C1QBP, Complement component 1 Q subcomponent-binding protein, mitochondrial in Homo sapiens (entries 1 to 245 of 1227)

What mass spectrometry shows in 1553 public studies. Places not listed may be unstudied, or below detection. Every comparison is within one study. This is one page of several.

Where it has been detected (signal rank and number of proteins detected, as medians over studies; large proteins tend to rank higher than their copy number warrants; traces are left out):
A375R cells  rank 34 of 5600 (1 study)
2-cell embryo  rank 37 of 6100 (1 study)
blastocyst  rank 37 of 5800 (1 study)
germinal vesicle oocytes  rank 41 of 6000 (1 study)
LP-1 cells  rank 53 of 8100 (1 study)
KYSE-270 cells  rank 70 of 8300 (1 study)
OMM2.5 cells  rank 46 of 3400 (1 study)
epithelial cells  rank 45 of 2900 (1 study)
Huh7 xenograft tumor (Homo sapiens with Mus musculus)  rank 65 of 4400 (1 study)
jejunal enteroids  rank 81 of 6700 (1 study)
HGEK-16 gingival keratinocytes (Homo sapiens with Aggregatibacter aphrophilus)  rank 60 of 3300 (1 study)
HSC-6 cells  rank 60 of 3200 (1 study)
lymphoma cell lines  rank 100 of 9100 (1 study)
HGEK-16 gingival keratinocytes  rank 61 of 3100 (1 study)
colon cancer cells  rank 86 of 6100 (1 study)
HGEK-16 gingival keratinocytes (Homo sapiens with Aggregatibacter actinomycetemcomitans)  rank 65 of 3300 (1 study)
HGEK-16 gingival keratinocytes (Homo sapiens with Aggregatibacter aphrophilus with Aggregatibacter actinomycetemcomitans)  rank 69 of 3300 (1 study)
lung microvascular endothelial cells  rank 82 of 4600 (1 study)
SK-HEP-1 cells  rank 77 of 3600 (1 study)
BeWo b30 cells  rank 82 of 4000 (1 study)
OPM-2 cells  rank 120 of 8100 (1 study)
hCMEC/D3 cells  rank 97 of 5500 (2 studies, 69 to 120)
BT12 cells  rank 65 of 2400 (1 study)
QBI-293 cells  rank 120 of 7000 (1 study)
CuFi-5 cells  rank 86 of 3700 (1 study)
BLM cells  rank 130 of 7700 (1 study)
IMR-32 cells  rank 81 of 3200 (1 study)
gingival epithelial cells  rank 50 of 1100 (1 study)
451Lu cells  rank 94 of 4000 (1 study)
T-REx-293 cells  rank 130 of 7100 (2 studies, 30 to 220)
HEK293T cells (Homo sapiens with Severe acute respiratory syndrome coronavirus 2)  rank 110 of 5200 (1 study)
LGG275 astrocytoma cells  rank 110 of 5300 (1 study)
QH cells  rank 97 of 3500 (1 study)
OV231 cells  rank 140 of 7200 (1 study)
H1299 cells  rank 140 of 7300 (3 studies, 62 to 530)
A549-ACE2 cells (Homo sapiens with Severe acute respiratory syndrome-related coronavirus)  rank 130 of 5700 (1 study)
A549-ACE2 cells (Homo sapiens with Severe acute respiratory syndrome coronavirus 2)  rank 130 of 5700 (3 studies, 95 to 360)
hESC-derived organoids  rank 150 of 7200 (1 study)
LUHMES cells  rank 120 of 4700 (2 studies, 89 to 150)
Flp-In 293 cells  rank 160 of 7700 (1 study)
SU.86.86 cells  rank 160 of 7900 (1 study)
cholangiocytes  rank 160 of 7500 (1 study)
differentiated neural progenitor cells  rank 140 of 5900 (1 study)
HCT-15 cells  rank 140 of 5900 (2 studies, 96 to 190)
HMC3 cells  rank 170 of 8100 (2 studies, 57 to 280)
SK-MEL-147 cells  rank 170 of 8000 (1 study)
GP2d cells  rank 150 of 6200 (1 study)
AC16 cells  rank 150 of 6500 (2 studies, 140 to 170)
jejunal mucosa  rank 160 of 6400 (1 study)
proximal tubular epithelial cells  rank 160 of 6400 (1 study)
A549 cells (Homo sapiens with Influenza B virus)  rank 140 of 5300 (1 study)
HEK293A cells  rank 130 of 4400 (1 study)
143B cells  rank 140 of 4500 (1 study)
MDA-MB-436 cells  rank 84 of 1600 (1 study)
Expi293F cells  rank 120 of 3400 (1 study)
A549-ACE2 cells  rank 160 of 5700 (3 studies, 94 to 340)
jejunal enterocytes  rank 170 of 6200 (1 study)
SUIT-2.028 cells  rank 93 of 1700 (1 study)
A375 cells  rank 170 of 5600 (16 studies, middle half 66 to 280)
endothelial colony forming cells  rank 210 of 8300 (1 study)
BT40 cells  rank 160 of 4600 (1 study)
HEK293T cells  rank 170 of 5100 (48 studies, middle half 120 to 460)
SCC-25 cells  rank 140 of 3300 (1 study)
iPSC-derived cardiomyocyte differentiation culture  rank 160 of 4400 (1 study)
JJN-3 cells  rank 220 of 8400 (1 study)
HEK293 Flp-In cells  rank 220 of 8400 (1 study)
SK-BR-3 cells  rank 180 of 5600 (3 studies, 65 to 740)
SW620 cells  rank 180 of 5000 (6 studies, 56 to 640)
OVCAR-3 cells  rank 220 of 7300 (3 studies, 93 to 540)
pancreatic cancer cell lines  rank 150 of 3500 (1 study)
KBM-7 cells  rank 220 of 7500 (1 study)
MelJuSo cells  rank 180 of 5000 (2 studies, 140 to 220)
OCI-AML2 cells  rank 190 of 5200 (2 studies, 140 to 240)
BT-20 cells  rank 200 of 6000 (2 studies, 100 to 310)
MEG-01 cells  rank 220 of 7300 (2 studies, 180 to 270)
AGS cells  rank 190 of 5300 (3 studies, 120 to 340)
EA.hy926 cells  rank 240 of 7900 (2 studies, 190 to 280)
NUGC cells  rank 130 of 2200 (1 study)
1321N1 cells  rank 280 of 11000 (1 study)
OCI-AML5 cells  rank 210 of 5900 (1 study)
HEK293 cells  rank 200 of 5300 (54 studies, middle half 92 to 360)
C3A cells  rank 160 of 3400 (1 study)
patient-derived tumoroids  rank 230 of 6600 (1 study)
gastric cancer cell lines  rank 240 of 7500 (1 study)
COR-L24 cells  rank 260 of 8500 (1 study)
MV4-11 cells  rank 220 of 6000 (5 studies, 36 to 1500)
cultured breast cell line  rank 240 of 6900 (1 study)
NT2 cells  rank 230 of 6100 (2 studies, 96 to 360)
HepAD38 cells  rank 190 of 4400 (1 study)
THP-1 cells (Homo sapiens with Semliki Forest virus)  rank 200 of 4900 (1 study)
EOL-1 cells  rank 230 of 5900 (1 study)
ACH-3P cells  rank 150 of 2600 (1 study)
EBC-1 cells  rank 220 of 5000 (2 studies, 120 to 310)
H460 cells  rank 210 of 4800 (2 studies, 130 to 300)
pluripotent stem cells  rank 230 of 5600 (1 study)
prostate tumor orthograft (Homo sapiens with Mus musculus)  rank 170 of 3000 (1 study)
MKN cells  rank 150 of 2200 (1 study)
NALM-6 cells  rank 280 of 8100 (1 study)
MCF10A cells  rank 180 of 3400 (11 studies, middle half 160 to 250)
H1944 cells  rank 160 of 2700 (1 study)
LS174T cells  rank 220 of 4700 (2 studies, 160 to 280)
mobilized peripheral blood CD34+ cells  rank 290 of 8300 (1 study)
colorectal cancer organoids  rank 220 of 4600 (4 studies, 46 to 540)
HCT116 cells  rank 230 of 5100 (34 studies, middle half 100 to 330)
SK-N-SH cells  rank 190 of 3300 (1 study)
KM12SM cells  rank 270 of 6700 (1 study)
SK-MEL-239 cells  rank 220 of 4700 (1 study)
IMR-90 cells  rank 280 of 7500 (1 study)
iPSC-derived cardiac cells  rank 270 of 6800 (1 study)
HepG2 cells  rank 250 of 5800 (21 studies, middle half 140 to 580)
CD8+ T cell clones  rank 180 of 2800 (1 study)
HT-1080 cells  rank 240 of 5000 (5 studies, 160 to 1200)
CHLA-266 cells  rank 180 of 2700 (1 study)
AML cells  rank 260 of 5800 (4 studies, 87 to 330)
tumor pericytes  rank 250 of 5600 (1 study)
1411H cells  rank 150 of 2100 (1 study)
NCI-H1975 cells  rank 250 of 5500 (2 studies, 98 to 400)
leukemic stem/progenitor cells  rank 300 of 7800 (1 study)
CD4+ T cells  rank 300 of 7700 (3 studies, 170 to 380)
left ventricle  rank 240 of 5000 (5 studies, 140 to 460)
A549 cells (Homo sapiens with Severe acute respiratory syndrome coronavirus 2)  rank 220 of 4100 (4 studies, 150 to 1300)
THP-1 cells (Homo sapiens with Mycobacterium marinum)  rank 190 of 3100 (1 study)
left ventricle myocardium  rank 180 of 2700 (3 studies, 180 to 210)
SK-N-SH cells (Homo sapiens with West Nile virus)  rank 200 of 3200 (1 study)
pancreatic cancer cells  rank 280 of 6300 (3 studies, 54 to 280)
OV81.2 cells  rank 300 of 7200 (1 study)
22Rv1 cells  rank 260 of 5100 (8 studies, middle half 240 to 500)
dermal lymphatic endothelial cells  rank 250 of 4600 (1 study)
KM12C cells  rank 300 of 6800 (1 study)
LN-229 cells  rank 200 of 2900 (1 study)
Jurkat cells  rank 260 of 5000 (18 studies, middle half 130 to 490)
AML blasts  rank 280 of 5800 (2 studies, 26 to 540)
granulosa cells  rank 230 of 4000 (4 studies, 63 to 890)
OCI-AML3 cells  rank 250 of 4300 (3 studies, 100 to 300)
SK-N-SH cells (Homo sapiens with Japanese encephalitis virus)  rank 210 of 3200 (1 study)
A549 cells  rank 300 of 6200 (32 studies, middle half 170 to 530)
glioma stem cells  rank 320 of 7000 (3 studies, 190 to 1000)
OVCAR-8 cells  rank 300 of 6000 (3 studies, 250 to 560)
microglia  rank 330 of 7200 (1 study)
293T cells  rank 280 of 5400 (2 studies, 160 to 410)
Ewing sarcoma xenograft tumors (Homo sapiens with Mus musculus)  rank 290 of 5600 (1 study)
mammary xenograft tumor (Homo sapiens with Mus musculus)  rank 350 of 8100 (1 study)
high-grade glioma  rank 230 of 3500 (2 studies, 140 to 320)
intracellular in epithelial cells (Pseudomonas aeruginosa with Homo sapiens)  rank 260 of 4200 (1 study)
MM.1S cells  rank 300 of 5600 (8 studies, middle half 170 to 910)
U251 cells  rank 290 of 5400 (3 studies, 220 to 300)
acute myeloid leukemia cells  rank 260 of 4300 (1 study)
TT cells  rank 360 of 8100 (1 study)
UT-7 cells  rank 310 of 5900 (1 study)
SeAx cells  rank 240 of 3500 (1 study)
H1975 cells  rank 220 of 3000 (1 study)
HMy2.C1R cells  rank 360 of 7700 (1 study)
SIG-M5 cells  rank 310 of 5800 (1 study)
HMEC-1 cells  rank 230 of 3300 (1 study)
OMM2.3 cells  rank 230 of 3300 (1 study)
RS4;11 cells  rank 310 of 5800 (1 study)
neural stem cells  rank 380 of 8400 (2 studies, 180 to 570)
alveolar type 2 epithelial cells  rank 210 of 2600 (1 study)
hippocampal graft (Homo sapiens with Mus musculus)  rank 360 of 7600 (1 study)
WM-266-4 cells  rank 210 of 2500 (1 study)
PL-21 cells  rank 320 of 5700 (1 study)
SK-N-BE(2) cells  rank 310 of 5600 (1 study)
HAP1 cells  rank 350 of 7000 (12 studies, middle half 200 to 610)
SET-2 cells  rank 320 of 5900 (1 study)
neural retina  rank 120 of 810 (1 study)
dental pulp stem cells  rank 280 of 4400 (1 study)
SQ20B cells  rank 240 of 3200 (1 study)
kidney organoids  rank 270 of 3800 (2 studies, 200 to 330)
colon organoids  rank 250 of 3300 (3 studies, 210 to 650)
dentate gyrus  rank 300 of 4900 (1 study)
LS180 cells  rank 450 of 11000 (1 study)
SK-N-BE(2)-C cells  rank 300 of 4700 (1 study)
memory T cells  rank 320 of 5500 (1 study)
N/TERT-1 keratinocytes  rank 360 of 6900 (1 study)
brown adipocytes  rank 240 of 3100 (1 study)
MIA PaCa-2 cells  rank 310 of 5100 (13 studies, middle half 220 to 410)
ML-2 cells  rank 340 of 5800 (1 study)
iPS cells  rank 260 of 3400 (5 studies, 100 to 700)
iPSC-derived neurons  rank 360 of 6800 (6 studies, 54 to 410)
JSQ-3 cells  rank 250 of 3300 (1 study)
cardiac endothelial cells  rank 410 of 8400 (1 study)
A549 cells (Homo sapiens with Influenza A virus)  rank 370 of 7100 (4 studies, 220 to 590)
prostate cancer cells  rank 300 of 4500 (4 studies, 98 to 710)
right ventricle myocardium  rank 230 of 2600 (1 study)
circulating osteoprogenitor cells  rank 240 of 2900 (1 study)
A431/CCKBR cells  rank 270 of 3500 (1 study)
LNCaP cells  rank 320 of 5000 (8 studies, middle half 130 to 510)
U937 cells  rank 330 of 5400 (6 studies, 92 to 1400)
Panc-1 cells  rank 330 of 5300 (9 studies, middle half 230 to 560)
DKFZ-BT66 cells  rank 350 of 5700 (1 study)
SU-DIPGXIII cells  rank 240 of 2600 (1 study)
iPSC-derived skeletal muscle cells  rank 160 of 1200 (1 study)
bile duct  rank 320 of 4600 (1 study)
MEL202 R625G-DEG cells  rank 420 of 7900 (1 study)
MCF7 cells  rank 300 of 4000 (36 studies, middle half 140 to 580)
PLB-985 cells  rank 360 of 5900 (1 study)
A549-hACE2 cells (Homo sapiens with Severe acute respiratory syndrome coronavirus 2)  rank 390 of 6700 (1 study)
WM239A cells  rank 400 of 7200 (1 study)
kidney endothelial cells  rank 440 of 8500 (1 study)
K562 cells  rank 360 of 5900 (24 studies, middle half 130 to 740)
HT-29 cells  rank 400 of 7100 (6 studies, 300 to 1800)
lung endothelial cells  rank 440 of 8500 (1 study)
SD-1 cells  rank 360 of 5700 (1 study)
PEO1 cells  rank 380 of 6300 (1 study)
A549-hACE2 cells  rank 400 of 6700 (1 study)
Huh7 cells  rank 400 of 6900 (13 studies, middle half 260 to 580)
dermal interstitial fluid  rank 180 of 1300 (1 study)
HPB-ALL cells  rank 280 of 3200 (1 study)
MOLM-13 cells  rank 340 of 4800 (4 studies, 240 to 420)
brain endothelial cells  rank 450 of 8500 (1 study)
KARPAS-45 cells  rank 280 of 3400 (1 study)
MNT-1 cells  rank 380 of 5800 (2 studies, 260 to 490)
Ramos cells  rank 330 of 4500 (5 studies, 250 to 970)
SW48 cells  rank 290 of 3400 (1 study)
intestinal epithelial cell monolayers  rank 370 of 5500 (1 study)
RC-K8 cells  rank 450 of 7800 (1 study)
endometrium  rank 320 of 4000 (1 study)
iPSC-derived endothelial cells  rank 420 of 6700 (1 study)
metastatic pancreatic ductal adenocarcinoma tumor  rank 430 of 7000 (1 study)
peripheral blood leukemia cells  rank 380 of 5600 (3 studies, 270 to 690)
UM-UC-3 cells  rank 330 of 4100 (2 studies, 120 to 550)
CD34+ bone marrow cells  rank 330 of 4100 (1 study)
MDA-MB-415 cells  rank 330 of 4000 (1 study)
KGN cells  rank 330 of 4100 (3 studies, 140 to 570)
A2780 cells  rank 400 of 6100 (4 studies, 170 to 730)
LN-18 cells  rank 250 of 2300 (1 study)
HL-60 cells  rank 350 of 4600 (6 studies, 160 to 790)
patient-derived glioblastoma cells  rank 330 of 4100 (1 study)
mature monocyte-derived dendritic cells (Homo sapiens with human herpesvirus 2)  rank 320 of 3800 (1 study)
SK-N-BE(2) cells (Homo sapiens with Human alphaherpesvirus 3)  rank 390 of 5600 (1 study)
NB4 cells  rank 370 of 4900 (2 studies, 360 to 380)
enteroids  rank 420 of 6300 (1 study)
kidney tubulointerstitium  rank 440 of 6800 (1 study)
NBL-S cells  rank 330 of 3900 (1 study)
monocyte-derived mature dendritic cells (Homo sapiens with Human alphaherpesvirus 2)  rank 330 of 3900 (1 study)
liver endothelial cells  rank 490 of 8400 (1 study)
NCH82 cells  rank 270 of 2600 (1 study)
intestine  rank 250 of 2200 (1 study)
MSTO-211H spheroids  rank 100 of 360 (1 study)
HUVEC-CS cells  rank 420 of 5900 (1 study)
OCI-Ly1 cells  rank 480 of 7900 (1 study)
SH-SY5Y cells  rank 460 of 7100 (16 studies, middle half 230 to 910)
293T cells (Homo sapiens with Severe acute respiratory syndrome coronavirus 2)  rank 470 of 7600 (1 study)
DKFZ-BT40 cells  rank 410 of 5600 (1 study)
liver metastasis  rank 460 of 7000 (1 study)